**ROHU_023479 (Prolargin-like protein) in Labeo rohita [A0A498MSP0]**

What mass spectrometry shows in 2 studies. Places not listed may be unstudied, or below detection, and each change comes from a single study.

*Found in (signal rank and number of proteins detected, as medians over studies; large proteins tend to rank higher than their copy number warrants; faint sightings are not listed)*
• intestine — no. 390 of 2000 (1 study)
• kidney (Labeo rohita with Edwardsiella tarda) — no. 260 of 660 (1 study)
• kidney — no. 320 of 820 (1 study)